== Homo sapiens SLC29A4 Equilibrative nucleoside transporter 4 ==

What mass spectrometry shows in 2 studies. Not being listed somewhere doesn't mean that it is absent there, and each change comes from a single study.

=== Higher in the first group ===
- Inflachromene (5 days) vs untreated — proliferative early-passage human IMR90 lung fibroblasts — 3.7-fold (n=3)

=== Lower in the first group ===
- term vs second trimester gestation — extracellular vesicles isolated from human amniotic fluid — quantified only in Second trimester (n=6)
- serum starvation (0.01% FBS, 1 day) vs complete medium — proliferative early-passage human IMR90 lung fibroblasts — quantified only in untreated (n=3)